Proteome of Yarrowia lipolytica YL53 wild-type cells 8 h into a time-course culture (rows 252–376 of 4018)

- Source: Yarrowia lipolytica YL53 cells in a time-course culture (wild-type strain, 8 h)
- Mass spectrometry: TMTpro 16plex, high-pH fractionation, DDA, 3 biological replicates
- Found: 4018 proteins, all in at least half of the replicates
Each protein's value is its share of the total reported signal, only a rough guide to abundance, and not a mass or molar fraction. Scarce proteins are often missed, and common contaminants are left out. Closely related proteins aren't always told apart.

252. YALI_CBS10739_C010830.1	910 ppm
253. YALI_CBS10739_C008400.1 – Note:Similar to APE2 Aminopeptidase 2, mitochondrial (Saccharomyces cerevisiae (strain ATCC 204508 / S288c))	910 ppm
254. YALI_CBS10739_E007500.1 – Note:Similar to gatA 4-aminobutyrate aminotransferase (Emericella nidulans (strain FGSC A4 / ATCC 38163 / CBS 112.46 / NRRL 194 / M139))	910 ppm
255. YALI_CBS10739_E006950.1	910 ppm
256. RPL24 – Note:Similar to RPL24 Large ribosomal subunit protein eL24 (Yarrowia lipolytica (strain CLIB 122 / E 150))	890 ppm
257. YALI_CBS10739_C003780.1 – Note:Similar to sgt12 Heat-shock protein cognate (HSC) co-chaperone sgt12 (Aspergillus fumigatus (strain ATCC MYA-4609 / CBS 101355 / FGSC A1100 / Af293))	890 ppm
258. YALI_CBS10739_C004150.1 – Note:Similar to CPR1 Peptidyl-prolyl cis-trans isomerase (Saccharomyces cerevisiae (strain ATCC 204508 / S288c))	880 ppm
259. YALI_CBS10739_D009290.1 – Note:Similar to ARB1 ABC transporter ATP-binding protein ARB1 (Saccharomyces cerevisiae (strain ATCC 204508 / S288c))	880 ppm
260. YALI_CBS10739_A004830.1 – Note:Similar to FBP1 Fructose-1,6-bisphosphatase (Kluyveromyces lactis (strain ATCC 8585 / CBS 2359 / DSM 70799 / NBRC 1267 / NRRL Y-1140 / WM37))	880 ppm
261. YALI_CBS10739_C009060.1 – Note:Similar to GUA1 GMP synthase [glutamine-hydrolyzing] (Yarrowia lipolytica (strain CLIB 122 / E 150))	870 ppm
262. YALI_CBS10739_C001450.1 – Note:Similar to GLN4 Glutamine--tRNA ligase (Saccharomyces cerevisiae (strain ATCC 204508 / S288c))	870 ppm
263. YALI_CBS10739_F001740.1 – Note:Similar to SPAC458.02c Uncharacterized protein C458.02c (Schizosaccharomyces pombe (strain 972 / ATCC 24843))	870 ppm
264. YALI_CBS10739_F002550.1 – Note:Similar to acu-5 Acetyl-coenzyme A synthetase (Neurospora crassa (strain ATCC 24698 / 74-OR23-1A / CBS 708.71 / DSM 1257 / FGSC 987))	870 ppm
265. YALI_CBS10739_C000810.1 – Note:Similar to Aldh6a1 Methylmalonate-semialdehyde/malonate-semialdehyde dehydrogenase [acylating], mitochondrial (Rattus norvegicus)	870 ppm
266. YALI_CBS10739_E013170.1 – Note:Similar to orf19.4149.1 Small ribosomal subunit protein uS17 (Candida albicans (strain SC5314 / ATCC MYA-2876))	870 ppm
267. YALI_CBS10739_E013350.1 – Note:Similar to COF1 Cofilin (Yarrowia lipolytica (strain CLIB 122 / E 150))	870 ppm
268. YALI_CBS10739_D009330.1 – Note:Similar to LYS9 Saccharopine dehydrogenase	860 ppm
269. YALI_CBS10739_C006640.1 – Note:Similar to tom70 Probable mitochondrial import receptor subunit tom70 (Schizosaccharomyces pombe (strain 972 / ATCC 24843))	860 ppm
270. LYS1 – Note:Similar to LYS1 Homocitrate synthase, mitochondrial (Yarrowia lipolytica (strain CLIB 122 / E 150))	850 ppm
271. YALI_CBS10739_D009150.1 – Note:Similar to SHM1 Serine hydroxymethyltransferase, mitochondrial (Candida albicans)	850 ppm
272. YALI_CBS10739_F008240.1 – Note:Similar to gsy-1 Glycogen [starch] synthase (Neurospora crassa (strain ATCC 24698 / 74-OR23-1A / CBS 708.71 / DSM 1257 / FGSC 987))	850 ppm
273. YALI_CBS10739_B004480.1 – Note:Protein of unknown function	850 ppm
274. YALI_CBS10739_D002590.1	850 ppm
275. POT1 – Note:Similar to POT1 3-ketoacyl-CoA thiolase, peroxisomal (Yarrowia lipolytica (strain CLIB 122 / E 150))	840 ppm
276. YALI_CBS10739_D005430.1 – Note:Similar to RPL10 Large ribosomal subunit protein uL16 (Saccharomyces cerevisiae (strain ATCC 204508 / S288c))	840 ppm
277. NIP1 – Note:Similar to NIP1 Eukaryotic translation initiation factor 3 subunit C (Yarrowia lipolytica (strain CLIB 122 / E 150))	840 ppm
278. YALI_CBS10739_F001130.1 – Note:Similar to Hibadh 3-hydroxyisobutyrate dehydrogenase, mitochondrial (Drosophila melanogaster)	840 ppm
279. YALI_CBS10739_A004820.1 – Note:Similar to HIS4 Histidine biosynthesis trifunctional protein (Komagataella pastoris)	840 ppm
280. YALI_CBS10739_C002790.1 – Note:Similar to ARO4 Phospho-2-dehydro-3-deoxyheptonate aldolase, tyrosine-inhibited (Saccharomyces cerevisiae (strain ATCC 204508 / S288c))	840 ppm
281. YALI_CBS10739_C007660.1 – Note:Similar to RPL13 Large ribosomal subunit protein eL13 (Maudiozyma exigua)	840 ppm
282. ARO1 – Note:Similar to ARO1 Pentafunctional AROM polypeptide (Yarrowia lipolytica (strain CLIB 122 / E 150))	840 ppm
283. YALI_CBS10739_E012650.1 – Note:Protein of unknown function	830 ppm
284. YALI_CBS10739_E017810.1 – Note:Similar to YALI0F31999g 2-methylisocitrate lyase, mitochondrial (Yarrowia lipolytica (strain CLIB 122 / E 150))	830 ppm
285. YALI_CBS10739_E009420.1 – Note:Similar to FRS1 Phenylalanine--tRNA ligase beta subunit (Candida albicans)	830 ppm
286. PAT1 – Note:Similar to PAT1 Acetyl-CoA acetyltransferase (Yarrowia lipolytica (strain CLIB 122 / E 150))	830 ppm
287. LYS5 – Note:Similar to LYS5 Saccharopine dehydrogenase	830 ppm
288. YALI_CBS10739_D008780.1 – Note:Similar to IMH3 Inosine-5'-monophosphate dehydrogenase (Candida albicans (strain SC5314 / ATCC MYA-2876))	830 ppm
289. YALI_CBS10739_F000670.1 – Note:Similar to dak1 Dihydroxyacetone kinase 1 (Schizosaccharomyces pombe (strain 972 / ATCC 24843))	820 ppm
290. YALI_CBS10739_E012790.1 – Note:Similar to TCB1 Tricalbin-1 (Saccharomyces cerevisiae (strain ATCC 204508 / S288c))	820 ppm
291. YALI_CBS10739_C008130.1 – Note:Similar to L-sorbose 1-dehydrogenase (Gluconobacter oxydans)	820 ppm
292. MEF1 – Note:Similar to MEF1 Elongation factor G, mitochondrial (Yarrowia lipolytica (strain CLIB 122 / E 150))	810 ppm
293. YALI_CBS10739_E008770.1 – Note:Similar to MIA40 Mitochondrial intermembrane space import and assembly protein 40 (Mycosarcoma maydis)	810 ppm
294. YALI_CBS10739_D010840.1 – Note:Similar to ARG4 Argininosuccinate lyase (Candida albicans)	810 ppm
295. YALI_CBS10739_E001540.1 – Note:Similar to cdc4 Myosin regulatory light chain cdc4 (Schizosaccharomyces pombe (strain 972 / ATCC 24843))	810 ppm
296. YALI_CBS10739_D000520.1 – Note:Similar to BAT1 Branched-chain-amino-acid aminotransferase, mitochondrial (Saccharomyces cerevisiae (strain ATCC 204508 / S288c))	810 ppm
297. YALI_CBS10739_F003620.1 – Note:Similar to GAD1 Glutamate decarboxylase (Saccharomyces cerevisiae (strain ATCC 204508 / S288c))	810 ppm
298. MPG1 – Note:Similar to MPG1 Mannose-1-phosphate guanyltransferase (Yarrowia lipolytica (strain CLIB 122 / E 150))	810 ppm
299. YALI_CBS10739_F003580.1 – Note:Protein of unknown function	810 ppm
300. YALI_CBS10739_E001430.1 – Note:Similar to UAP1 UDP-N-acetylglucosamine pyrophosphorylase (Candida albicans)	810 ppm
301. YALI_CBS10739_C008290.1 – Note:Similar to P5CR Pyrroline-5-carboxylate reductase (Lophium arboricola)	800 ppm
302. YALI_CBS10739_A006880.1 – Note:Similar to GLY1 Low-specificity L-threonine aldolase (Eremothecium gossypii (strain ATCC 10895 / CBS 109.51 / FGSC 9923 / NRRL Y-1056))	800 ppm
303. YALI_CBS10739_F004740.1 – Note:Similar to THS1 Threonine--tRNA ligase, cytoplasmic (Saccharomyces cerevisiae (strain ATCC 204508 / S288c))	800 ppm
304. YALI_CBS10739_E011160.1 – Note:Similar to VMA2 V-type proton ATPase subunit B (Candida albicans (strain SC5314 / ATCC MYA-2876))	790 ppm
305. YALI_CBS10739_C000170.1 – Note:Similar to LEU2 3-isopropylmalate dehydrogenase (Yarrowia lipolytica (strain CLIB 122 / E 150))	790 ppm
306. YALI_CBS10739_E014320.1 – Note:Similar to THR4 Threonine synthase (Saccharomyces cerevisiae (strain ATCC 204508 / S288c))	790 ppm
307. YALI_CBS10739_C007420.1 – Note:Similar to rna1 Ran GTPase-activating protein 1 (Schizosaccharomyces pombe (strain 972 / ATCC 24843))	790 ppm
308. YALI_CBS10739_E001040.1 – Note:Similar to DSK2 Ubiquitin domain-containing protein DSK2 (Saccharomyces cerevisiae (strain ATCC 204508 / S288c))	780 ppm
309. RPL17 – Note:Similar to RPL17 Large ribosomal subunit protein uL22 (Yarrowia lipolytica (strain CLIB 122 / E 150))	780 ppm
310. YALI_CBS10739_E008900.1 – Note:Similar to cct5 T-complex protein 1 subunit epsilon (Schizosaccharomyces pombe (strain 972 / ATCC 24843))	780 ppm
311. TIF35 – Note:Similar to TIF35 Eukaryotic translation initiation factor 3 subunit G (Yarrowia lipolytica (strain CLIB 122 / E 150))	780 ppm
312. YALI_CBS10739_C005530.1 – Note:Similar to LEU4 2-isopropylmalate synthase (Saccharomyces cerevisiae (strain ATCC 204508 / S288c))	780 ppm
313. YALI_CBS10739_C003220.1 – Note:Similar to hob3 Protein hob3 (Schizosaccharomyces pombe (strain 972 / ATCC 24843))	770 ppm
314. YALI_CBS10739_D009060.1 – Note:Similar to DPS1 Aspartate--tRNA ligase, cytoplasmic (Saccharomyces cerevisiae (strain ATCC 204508 / S288c))	770 ppm
315. YALI_CBS10739_E000730.1 – Note:Similar to RPL37A Large ribosomal subunit protein eL37A (Saccharomyces cerevisiae (strain ATCC 204508 / S288c))	770 ppm
316. YALI_CBS10739_D009670.1	770 ppm
317. GSP1 – Note:Similar to GSP1 GTP-binding nuclear protein GSP1/Ran (Yarrowia lipolytica (strain CLIB 122 / E 150))	770 ppm
318. YALI_CBS10739_D004090.1 – Note:Similar to AOX Alternative oxidase, mitochondrial (Yarrowia lipolytica (strain CLIB 122 / E 150))	770 ppm
319. YALI_CBS10739_E015020.1 – Note:Similar to RPS8A Small ribosomal subunit protein eS8A (Saccharomyces cerevisiae (strain ATCC 204508 / S288c))	770 ppm
320. CLU1 – Note:Similar to CLU1 Clustered mitochondria protein homolog (Yarrowia lipolytica (strain CLIB 122 / E 150))	770 ppm
321. YALI_CBS10739_E002870.1 – Note:Similar to lys1 L-2-aminoadipate reductase (Schizosaccharomyces pombe (strain 972 / ATCC 24843))	760 ppm
322. YALI_CBS10739_A002100.1 – Note:Similar to MAM33 Mitochondrial acidic protein MAM33 (Saccharomyces cerevisiae (strain ATCC 204508 / S288c))	760 ppm
323. YALI_CBS10739_F007330.1 – Note:Similar to mrpl12 Large ribosomal subunit protein bL12m (Neurospora crassa (strain ATCC 24698 / 74-OR23-1A / CBS 708.71 / DSM 1257 / FGSC 987))	760 ppm
324. YALI_CBS10739_C006340.1 – Note:Similar to PUT2 Delta-1-pyrroline-5-carboxylate dehydrogenase, mitochondrial (Saccharomyces cerevisiae (strain ATCC 204508 / S288c))	760 ppm
325. YALI_CBS10739_E001560.1 – Note:Similar to ARC1 tRNA-aminoacylation cofactor ARC1 (Saccharomyces cerevisiae (strain ATCC 204508 / S288c))	760 ppm
326. YALI_CBS10739_C009730.1 – Note:Similar to SAC6 Fimbrin (Saccharomyces cerevisiae (strain ATCC 204508 / S288c))	760 ppm
327. YALI_CBS10739_E002310.1 – Note:Similar to IDH1 Isocitrate dehydrogenase	760 ppm
328. YALI_CBS10739_D008380.1 – Note:Protein of unknown function	760 ppm
329. YALI_CBS10739_B005120.1 – Note:Similar to CCT7 T-complex protein 1 subunit eta (Saccharomyces cerevisiae (strain ATCC 204508 / S288c))	760 ppm
330. YALI_CBS10739_D002510.1 – Note:Similar to ALT1 Probable alanine aminotransferase, mitochondrial (Saccharomyces cerevisiae (strain ATCC 204508 / S288c))	760 ppm
331. YALI_CBS10739_B004270.1 – Note:Similar to mge1 GrpE protein homolog, mitochondrial (Debaryomyces hansenii (strain ATCC 36239 / CBS 767 / BCRC 21394 / JCM 1990 / NBRC 0083 / IGC 2968))	750 ppm
332. YALI_CBS10739_E003310.1 – Note:Similar to ATH1 Periplasmic/secreted acid trehalase ATH1 (Candida glabrata)	750 ppm
333. YALI_CBS10739_C006660.1 – Note:Similar to echs1 Probable enoyl-CoA hydratase, mitochondrial (Dictyostelium discoideum)	750 ppm
334. YALI_CBS10739_E011020.1 – Note:Similar to PDB1 Pyruvate dehydrogenase E1 component subunit beta, mitochondrial (Saccharomyces cerevisiae (strain ATCC 204508 / S288c))	750 ppm
335. MYO1 – Note:Similar to MYO1 Myosin-1 (Yarrowia lipolytica (strain CLIB 122 / E 150))	750 ppm
336. YALI_CBS10739_E012450.1 – Note:Similar to pro1 Probable gamma-glutamyl phosphate reductase (Schizosaccharomyces pombe (strain 972 / ATCC 24843))	750 ppm
337. YALI_CBS10739_E005450.1 – Note:Similar to HTS1 Histidine--tRNA ligase, mitochondrial (Saccharomyces cerevisiae (strain ATCC 204508 / S288c))	750 ppm
338. YALI_CBS10739_D005660.1 – Note:Similar to RPS24A Small ribosomal subunit protein eS24A (Saccharomyces cerevisiae (strain ATCC 204508 / S288c))	750 ppm
339. YALI_CBS10739_F009920.1 – Note:Similar to crp-6 Small ribosomal subunit protein eS27 (Neurospora crassa (strain ATCC 24698 / 74-OR23-1A / CBS 708.71 / DSM 1257 / FGSC 987))	750 ppm
340. YALI_CBS10739_F002370.1 – Note:Similar to RPS9B Small ribosomal subunit protein uS4 (Candida albicans (strain SC5314 / ATCC MYA-2876))	740 ppm
341. YALI_CBS10739_E009500.1 – Note:Similar to CPR2 Peptidyl-prolyl cis-trans isomerase B (Yarrowia lipolytica (strain CLIB 122 / E 150))	740 ppm
342. YALI_CBS10739_C005990.1 – Note:Similar to RPS29A Small ribosomal subunit protein uS14A (Saccharomyces cerevisiae (strain ATCC 204508 / S288c))	740 ppm
343. YALI_CBS10739_C009650.1 – Note:Similar to ADE13 Adenylosuccinate lyase (Saccharomyces cerevisiae (strain ATCC 204508 / S288c))	740 ppm
344. YALI_CBS10739_A000230.1 – Note:Similar to zuo1 Zuotin (Schizosaccharomyces pombe (strain 972 / ATCC 24843))	740 ppm
345. YALI_CBS10739_F008500.1 – Note:Similar to SUI3 Eukaryotic translation initiation factor 2 subunit beta (Saccharomyces cerevisiae (strain ATCC 204508 / S288c))	740 ppm
346. YALI_CBS10739_E008130.1 – Note:Similar to COP1 Coatomer subunit alpha (Saccharomyces cerevisiae (strain ATCC 204508 / S288c))	740 ppm
347. YALI_CBS10739_F002490.1 – Note:Similar to RPS15 Small ribosomal subunit protein uS19 (Candida albicans (strain SC5314 / ATCC MYA-2876))	730 ppm
348. YALI_CBS10739_E012950.1 – Note:Similar to BAT2 Branched-chain-amino-acid aminotransferase, cytosolic (Saccharomyces cerevisiae (strain ATCC 204508 / S288c))	730 ppm
349. DBP2 – Note:Similar to DBP2 ATP-dependent RNA helicase DBP2 (Yarrowia lipolytica (strain CLIB 122 / E 150))	730 ppm
350. YALI_CBS10739_C004820.1 – Note:Similar to APE4 Aspartyl aminopeptidase 4 (Saccharomyces cerevisiae (strain ATCC 204508 / S288c))	730 ppm
351. YALI_CBS10739_B006580.1 – Note:Similar to CAM1 Elongation factor 1-gamma 1 (Saccharomyces cerevisiae (strain ATCC 204508 / S288c))	730 ppm
352. YALI_CBS10739_D007190.2 – Note:Similar to GCN1 eIF-2-alpha kinase activator GCN1 (Saccharomyces cerevisiae (strain ATCC 204508 / S288c))	730 ppm
353. HCR1 – Note:Similar to HCR1 Eukaryotic translation initiation factor 3 subunit J (Yarrowia lipolytica (strain CLIB 122 / E 150))	730 ppm
354. YALI_CBS10739_E006860.1 – Note:Similar to COX12 Cytochrome c oxidase subunit 12, mitochondrial (Saccharomyces cerevisiae (strain ATCC 204508 / S288c))	730 ppm
355. ERG6 – Note:Similar to ERG6 Sterol 24-C-methyltransferase (Yarrowia lipolytica (strain CLIB 122 / E 150))	730 ppm
356. YALI_CBS10739_A003090.1 – Note:Similar to RPL35 Large ribosomal subunit protein uL29 (Candida albicans (strain SC5314 / ATCC MYA-2876))	730 ppm
357. YALI_CBS10739_C003450.1 – Note:Similar to vip1 Protein vip1 (Schizosaccharomyces pombe (strain 972 / ATCC 24843))	730 ppm
358. YALI_CBS10739_D001930.1 – Note:Similar to GAS5 1,3-beta-glucanosyltransferase GAS5 (Saccharomyces cerevisiae (strain ATCC 204508 / S288c))	720 ppm
359. SCP2 – Note:Similar to SCP2 Fatty acid-binding protein (Yarrowia lipolytica (strain CLIB 122 / E 150))	720 ppm
360. YALI_CBS10739_E007890.1 – Note:Similar to ampp Probable Xaa-Pro aminopeptidase P (Neurospora crassa (strain ATCC 24698 / 74-OR23-1A / CBS 708.71 / DSM 1257 / FGSC 987))	720 ppm
361. YALI_CBS10739_C012170.1 – Note:Similar to PAO4 Polyamine oxidase 4 (Oryza sativa subsp. japonica)	720 ppm
362. hxk1 – Note:Similar to RAG5 Hexokinase (Kluyveromyces lactis (strain ATCC 8585 / CBS 2359 / DSM 70799 / NBRC 1267 / NRRL Y-1140 / WM37))	710 ppm
363. YALI_CBS10739_E013200.1 – Note:Similar to MLP1 Protein MLP1 homolog (Chaetomium thermophilum (strain DSM 1495 / CBS 144.50 / IMI 039719))	710 ppm
364. YALI_CBS10739_D006910.1 – Note:Similar to NOP56 Nucleolar protein 56 (Saccharomyces cerevisiae (strain ATCC 204508 / S288c))	710 ppm
365. YALI_CBS10739_D000270.1 – Note:Similar to GLO3 ADP-ribosylation factor GTPase-activating protein GLO3 (Saccharomyces cerevisiae (strain ATCC 204508 / S288c))	710 ppm
366. YALI_CBS10739_C011170.1 – Note:Similar to RPL28 Large ribosomal subunit protein uL15 (Saccharomyces cerevisiae (strain ATCC 204508 / S288c))	710 ppm
367. YALI_CBS10739_C008280.1 – Note:Similar to BMH1 14-3-3 protein homolog (Candida albicans (strain SC5314 / ATCC MYA-2876))	710 ppm
368. YALI_CBS10739_E007960.1 – Note:Similar to TUB1 Tubulin alpha chain (Pneumocystis carinii)	710 ppm
369. YALI_CBS10739_E009700.1 – Note:Similar to RPL30 Large ribosomal subunit protein eL30 (Yarrowia lipolytica (strain CLIB 122 / E 150))	710 ppm
370. YALI_CBS10739_C005410.1 – Note:Similar to gar1 D-galacturonate reductase (Hypocrea jecorina)	710 ppm
371. YALI_CBS10739_B006120.1 – Note:Similar to ILV3 Dihydroxy-acid dehydratase, mitochondrial (Saccharomyces cerevisiae (strain ATCC 204508 / S288c))	700 ppm
372. ATP5 – Note:Similar to ATP5 ATP synthase subunit 5, mitochondrial (Yarrowia lipolytica (strain CLIB 122 / E 150))	700 ppm
373. YALI_CBS10739_C008390.1 – Note:Similar to mccA Methylcrotonoyl-CoA carboxylase subunit alpha, mitochondrial (Dictyostelium discoideum)	700 ppm
374. YALI_CBS10739_E006060.1 – Note:Protein of unknown function	700 ppm
375. YALI_CBS10739_F003540.1 – Note:Similar to PRX1 Peroxiredoxin PRX1, mitochondrial (Saccharomyces cerevisiae (strain ATCC 204508 / S288c))	700 ppm
376. AIM9 – Note:Similar to AIM9 Altered inheritance of mitochondria protein 9, mitochondrial (Yarrowia lipolytica (strain CLIB 122 / E 150))	700 ppm